# TG O-20:0_16:0_18:2

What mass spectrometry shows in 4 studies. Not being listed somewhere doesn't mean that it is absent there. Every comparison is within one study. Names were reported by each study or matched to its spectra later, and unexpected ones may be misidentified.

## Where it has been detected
kidney (Mus musculus) — 1 study
liver (Mus musculus) — 1 study
blood plasma (Mus musculus) — 1 study
pancreatic tumor cancer cells (Mus musculus) — 1 study

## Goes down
LPS (5 h) vs vehicle [liver of pregnant mice at gestational day 17]: 1.6× (n=7)